Danio rerio stra6 – Receptor for retinol uptake stra6

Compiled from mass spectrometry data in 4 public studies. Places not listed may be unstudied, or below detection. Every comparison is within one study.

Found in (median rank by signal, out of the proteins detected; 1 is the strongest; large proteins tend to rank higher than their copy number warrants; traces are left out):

* eye [rank 1200 of 2700 (1 study)]
* larva [rank 2000 of 6000 (1 study)]
* embryo [rank 3400 of 5700 (2 studies, 2300 to 4500)]

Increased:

* bbs1 knockout vs wild type [whole eyes of adult zebrafish]: 1.7-fold (n=4)